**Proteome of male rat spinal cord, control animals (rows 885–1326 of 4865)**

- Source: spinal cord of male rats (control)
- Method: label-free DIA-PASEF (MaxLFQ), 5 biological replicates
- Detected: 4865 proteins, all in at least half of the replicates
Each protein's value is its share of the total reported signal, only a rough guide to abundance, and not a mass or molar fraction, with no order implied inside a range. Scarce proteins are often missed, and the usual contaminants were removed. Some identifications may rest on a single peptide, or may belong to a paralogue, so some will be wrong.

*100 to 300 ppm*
A1i3/Mug1/Mug2 [P14046]; Aacs [Q9JMI1]; Abcd3 [P16970]; Abhd12 [Q6AYT7]; Abhd6 [Q5XI64]; Abi1 [Q9QZM5]; Ablim2 [Q6KC51]; Abr [A0A0G2JTR4]; Acadm [P08503]; Acads [P15651]; Acadvl [P45953]; Acan [P07897]; Acox1 [P07872]; Acsl1 [P18163]; Acsl3 [Q63151]; Acta2/Actc1/Actg2 [P62738]; Acy1a [Q6AYS7]; Adrm1 [Q9JMB5]; Ahi1 [Q6DTM3]; Ak4 [Q9WUS0]; Akap12 [Q5QD51]; Akr1e2 [Q5U1Y4]; Aldh1a1/Aldh1a2/Aldh1a7/… [P51647]; Aldh1l1 [P28037]; Aldh4a1 [P0C2X9]; Aldh7a1 [Q64057]; Ampd2 [Q02356].
Ap3m1/Ap3m2 [P53676]; Apex1 [P43138]; Aprt [P36972]; Arf6 [P62332]; Arfgap1 [Q62848]; Arl3 [P37996]; Armt1 [Q6AYT5]; Arpc5 [Q4KLF8]; Arpc5l [A1L108]; Arrb1 [P29066]; Atad1 [Q505J9]; Atad3a [Q3KRE0]; Atg3 [Q6AZ50]; Atp5pf [P21571]; Atp8b1 [D4AA47]; Bag5 [Q5QJC9]; Baiap2 [Q6GMN2]; Bcam [Q9ESS6]; Blmh [P70645]; Blvra [P46844]; Bnip1 [Q8VHI8]; Brox [Q4V8K5]; Brsk2 [D3ZML2]; Bsn [O88778]; Bzw1 [Q6P7P5]; Cacna2d1 [P54290]; Cacna2d2 [Q8CFG6].
Cacnb3 [P54287]; Cacybp [Q6AYK6]; Camkk1 [P97756]; Cap2 [P52481]; Caprin1 [Q5M9G3]; Carhsp1 [Q9WU49]; Cask [Q62915]; Caskin1 [Q8VHK2]; Cd44 [P26051]; Cd82 [O70352]; Cdh2 [Q9Z1Y3]; Cdk5 [Q03114]; Chchd6 [D4A7N1]; Chordc1 [D4A4T9]; Cit [E9PSL7]; Clasp2 [Q99JD4]; Clip2 [O55156]; Clpb [Q9WTT2]; Cmas [P69060]; Cnn3 [P37397]; Cntn2 [P22063]; Comt [P22734]; Copb2 [O35142]; Copg1/Copg2 [Q4AEF8]; Cops3 [Q68FW9]; Cops4 [Q68FS2]; Cox7c [P80432].
Cplx1/Cplx2 [P63041]; Cplx2 [P84087]; Crabp1 [P62966]; Crbn [Q56AP7]; Crkl [Q5U2U2]; Csde1 [P18395]; Csnk2a1 [P19139]; Csnk2b [P67874]; Cttn [Q66HL2]; Cul3 [B5DF89]; Cul5 [Q9JJ31]; Cyb5r1 [Q5EB81]; Cyp51a1 [Q64654]; Dars1 [P15178]; Dcakd [Q6AY55]; Dclk1 [O08875]; Dclk2 [Q5MPA9]; Dctn4 [Q9QUR2]; Dcx [Q9ESI7]; Ddb1 [Q9ESW0]; Ddost [Q641Y0]; Ddx39a/Ddx39b [Q5U216]; Ddx39b [Q63413]; Ddx4 [Q64060]; Decr1 [Q64591]; Dgka [P51556]; Dhcr7 [Q9Z2Z8].
Dlg1 [Q62696]; Dlg2 [Q63622]; Dlg4 [P31016]; Dnaja2 [O35824]; Dpp7 [Q9EPB1]; Dync1i1 [Q63100]; Echdc1 [Q6AYG5]; Eci1 [P23965]; Eci2 [Q5XIC0]; Efhd2 [Q4FZY0]; Ehd3 [Q8R491]; Eif1a [Q6VV72]; Eif3a [Q1JU68]; Eif3c [B5DFC8]; Eif3e [Q641X8]; Eif3g [Q5RK09]; Eif3j [A0JPM9]; Eif5 [Q07205]; Eipr1 [Q5PPK9]; Elavl1 [B5DF91]; Elavl2/Elavl4 [Q8CH84]; Elob [P62870]; Eloc [P83941]; Emc2 [B0BNG0]; Eml2 [Q6P6T4]; Eml5 [Q6ED65]; Enoph1 [Q5PPH0].
Erlin2 [B5DEH2]; Esd [B0BNE5]; Esyt1 [Q9Z1X1]; Exoc3 [Q62825]; Fahd1 [Q6AYQ8]; Fam131b [Q568Z1]; Farp1 [F1LYQ8]; Fau; Fbxo3 [D4ABP9]; Fhl1 [Q9WUH4]; Fis1 [P84817]; Fkbp4 [Q9QVC8]; Fkbp8 [Q3B7U9]; Fmr1/Fxr1 [Q80WE1]; Fnbp1 [Q8R511]; Ftl1/Ripor2 [P02793]; Fxyd1 [O08589]; Gaa [Q6P7A9]; Gabarap/Gabarapl1/Gabarapl2 [P60517]; Gabbr2 [O88871]; Gabra1/Gabra2/Gabra3 [P62813]; Gamt [P10868]; Gcsh [Q5I0P2]; Get3 [G3V9T7]; Ggt7 [Q99MZ4]; Ghitm [Q5XIA8]; Glra1 [P07727].
Glrx3 [Q9JLZ1]; Gna13 [Q6Q7Y5]; Golga7 [Q6AYQ1]; Gpd2 [P35571]; Gpr158 [D4A6L0]; Gps1 [P97834]; Gpt [P25409]; Gpx4 [P36970]; Gripap1 [Q9JHZ4]; Grk2 [P26817]; Gsk3a [P18265]; Gsk3b [P18266]; Gstk1 [P24473]; Gstt2 [P30713]; Gyg1 [O08730]; Hap1 [P54256]; Hdgfl3 [Q923W4]; Hdlbp [Q9Z1A6]; Hgs [Q9JJ50]; Hint3 [Q8K3P7]; Hmox2 [P23711]; Hsdl1 [Q4V8B7]; Hsdl2 [Q4V8F9]; Ilf2 [Q7TP98]; Ilf3 [Q9JIL3]; Iqsec1 [A0A0G2JUG7]; Isoc1 [Q6I7R3].
Ist1 [Q568Z6]; Itgb1 [P49134]; Itm2b [Q5XIE8]; Itpa [D3ZW55]; Kars1 [Q5XIM7]; Kcna1/Kcna2/Kcna3 [P10499]; Kcna2 [P63142]; Kcnc3 [Q01956]; Khsrp [Q99PF5]; Kif1a [F1M4A4]; Kif21b [F1M5N7]; Kif2a [Q9WV63]; Kif5c [P56536]; Klc1 [P37285]; Kyat1 [Q08415]; Lamb2 [P15800]; Lhpp [Q5I0D5]; Lin7c [Q792I0]; Llgl1 [Q8K4K5]; Lonp1 [Q924S5]; Lrpprc [Q5SGE0]; Lrrc57 [Q5FVI3]; Lrrc59 [Q5RJR8]; Lrrfip2 [Q4V7E8]; Lss [P48450]; Lta4h [P30349]; Macf1 [D3ZHV2].
Maco1 [Q4V7D3]; Magi1 [Q4L1J4]; Maob [P19643]; Map7d2 [D4A4L4]; Mapk10/Mapk9 [P49187]; Mapk8ip3 [E9PSK7]; Mark1/Mark3 [O08678]; Mat2a [P18298]; Mcam [Q9EPF2]; Mcts1 [Q4G009]; Mecp2 [Q00566]; Mfn2 [Q8R500]; Mlec [Q5FVQ4]; Mob4 [Q9QYW3]; Mpc2 [P38718]; Mpp2 [D3ZAA9]; Mpst [P97532]; Mras [P97538]; Mri1 [Q5HZE4]; Msmo1 [O35532]; Mt-co1 [P05503]; Mt-nd1 [P03889]; Mtarc2 [O88994]; Mtdh [Q9Z1W6]; Mtpn [P62775]; Mvd [Q62967]; Myl3/Myl6 [P16409].
Myo18a [D3ZFD0]; Nae1 [Q9Z1A5]; Nap1l5 [Q5PPG6]; Ncald [Q5PQN0]; Ncan [P55067]; Nceh1 [B2GV54]; Nckap1 [P55161]; Ncs1 [P62168]; Ndrg3 [Q6AYR2]; Ndufa5 [Q63362]; Nlgn2/Nlgn3 [Q62888]; Nlgn3 [Q62889]; Nova1 [Q80WA4]; Nptx1 [P47971]; Nqo1 [P05982]; Nrcam [P97686]; Nsdhl [Q5PPL3]; Nucb1 [Q63083]; Nucks1 [Q9EPJ0]; Nudt21 [Q4KM65]; Nup93 [Q66HC5]; Nutf2 [P61972]; Oat [P04182]; Ociad1 [Q5XIG4]; Oga [Q8VIJ5]; Ogdhl [D3ZQD3]; Ogt [P56558].
Ostf1 [Q6P686]; Oxsr1 [A0A8I5ZNK2]; Pafah1b3 [O35263]; Paics [P51583]; Pak2 [Q64303]; Pak3 [Q62829]; Pccb [P07633]; Pcyox1 [Q99ML5]; Pcyt2 [O88637]; Pdcd6ip [Q9QZA2]; Pdia4 [P38659]; Pdlim1 [P52944]; Pea15 [Q5U318]; Pepd [Q5I0D7]; Pex5l [Q925N3]; Pgam5 [Q562B5]; Pgls [P85971]; Pgp [D3ZDK7]; Phyh [P57093]; Pi4ka [O08662]; Pip4k2b [O88377]; Pip5k1c [Q5I6B8]; Pitpnm1 [Q5U2N3]; Plaa [P54319]; Plcb1 [P10687]; Plcl1 [Q62688]; Pld3 [Q5FVH2].
Plgrkt [D4ACN8]; Pnpo [O88794]; Pon2 [Q6AXM8]; Por [P00388]; Ppm1a [P20650]; Ppm1h [Q5M821]; Ppme1 [Q4FZT2]; Ppp1cc [P63088]; Ppp1r14a [Q99MC0]; Ppp1r7 [Q5HZV9]; Ppp1r9b [O35274]; Ppp2cb [P62716]; Ppp2r1b [Q4QQT4]; Ppp3cb [P20651]; Prep [O70196]; Prepl [Q5HZA6]; Prkcg [P63319]; Prkra [Q4V8C7]; Prmt1 [Q63009]; Prnp [P13852]; Prpf19 [Q9JMJ4]; Prpf6 [A1A5S1]; Prps1 [P60892]; Prpsap1/Prpsap2 [Q63468]; Prpsap2 [O08618]; Prxl2a [Q6AXX6]; Psap [P10960].
Psip1 [Q812D1]; Psma2 [P17220]; Psmb3 [P40112]; Psmb7 [Q9JHW0]; Psmc2 [Q63347]; Psmc3 [Q63569]; Psmc4 [Q63570]; Psmd1 [O88761]; Psmd11 [F1LMZ8]; Psmd13 [B0BN93]; Psmd9 [Q9WTV5]; Pspc1 [Q4KLH4]; Ptges3 [P83868]; Ptgr2 [Q5BK81]; Ptpn11 [P41499]; Pycr3 [Q5PQJ6]; Qars1 [Q66H61]; Qki [Q91XU1]; Rab27b [Q99P74]; Rab3b [Q63941]; Rab3gap2 [Q5U1Z0]; Rab8b [P70550]; Rad23b [Q4KMA2]; Rap1b [Q62636]; Rars1 [P40329]; Rbfox2 [A1A5R1]; Rcn2 [Q62703].
Rer1 [Q498C8]; Rgs7 [P49803]; Rheb [Q62639]; Rhot1 [A1L1L6]; Rida [P52759]; Rock1/Rock2 [Q63644]; Rock2 [Q62868]; Rpl10 [Q6PDV7]; Rpl13a [P35427]; Rpl32 [P62912]; Rpl37a [P61515]; Rplp1 [P19944]; Rpn2 [P25235]; Rps10 [P63326]; Rps12 [P63324]; Rps15 [P62845]; Rps17 [P04644]; Rps5 [P24050]; Sacm1l [Q9ES21]; Sar1b [Q5HZY2]; Sars1 [Q6P799]; Sbds [Q5RK30]; Scfd1 [Q62991]; Sec14l2 [Q99MS0]; Sec31a [Q9Z2Q1]; Serinc5 [Q63175]; Serpinh1 [P29457].
Set [Q63945]; Sgip1 [P0DJJ3]; Sh3glb1/Sh3glb2 [Q6AYE2]; Shroom2 [Q7TP36]; Skic8 [Q4V7A0]; Slc14a1 [P97689]; Slc20a2 [Q63488]; Slc24a2 [O54701]; Slc25a10 [O89035]; Slc25a20 [P97521]; Slc27a1 [P97849]; Slc30a3 [Q6QIX3]; Slc6a17 [P31662]; Slc8a1 [Q01728]; Snd1 [Q66X93]; Snrnp200 [F1LNJ2]; Snx1 [Q99N27]; Snx5 [B1H267]; Srprb [Q4FZX7]; Ssb [P38656]; Stk39 [O88506]; Strap [Q5XIG8]; Strn [P70483]; Stx12 [G3V7P1]; Stx7 [O70257]; Stxbp5 [Q9WU70]; Surf1 [Q9QXU2].
Syn3 [O70441]; Syncrip [Q7TP47]; Tars1 [Q5XHY5]; Them4 [Q566R0]; Thop1 [P24155]; Tmed10 [Q63584]; Tmed2 [Q63524]; Tmed7 [D3ZTX0]; Tmem33 [Q9Z142]; Tmpo [Q62733]; Tmsb10 [P63312]; Tmx2 [Q5XIK2]; Tomm34 [Q3KRD5]; Tomm40 [Q75Q40]; Tpm4 [P09495]; Tpp2 [Q64560]; Tprg1l [A8WCF8]; Tra2b [P62997]; Trappc3 [Q5U1Z2]; Trim2 [D3ZQG6]; Twf1 [Q5RJR2]; Txnrd1 [O89049]; Uba5 [Q5M7A4]; Ubr4 [Q2TL32]; Uchl3 [Q91Y78]; Ufl1 [B2GV24]; Uggt1 [Q9JLA3].
Utrn [G3V7L1]; Vac14 [Q80W92]; Vamp3 [P63025]; Vcl [P85972]; Vps26a [Q6AY86]; Vps52 [O55166]; Vti1b [P58200]; Wbp2 [Q8R478]; Ybx1 [P62961]; Ykt6 [Q5EGY4].